Title: ceh-44 – Protein CASP, Caenorhabditis elegans [Q8IA98]

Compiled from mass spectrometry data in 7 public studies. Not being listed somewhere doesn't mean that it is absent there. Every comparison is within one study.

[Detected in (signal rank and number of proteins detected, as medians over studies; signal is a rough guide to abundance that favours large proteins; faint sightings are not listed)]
• young adult  #1400 of 5200 (2 studies, 1200 to 1700)
• whole organism  #2400 of 4500 (1 study)
• whole body  #3100 of 5100 (3 studies, 2800 to 3500)
• whole animal  #3600 of 6000 (1 study)

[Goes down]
• 1-day-old adult Caenorhabditis elegans sek-1 mutant worms | cisplatin (300 ug/ml, 6 h) vs untreated, in sek-1 mutants | 1.4x (n=4)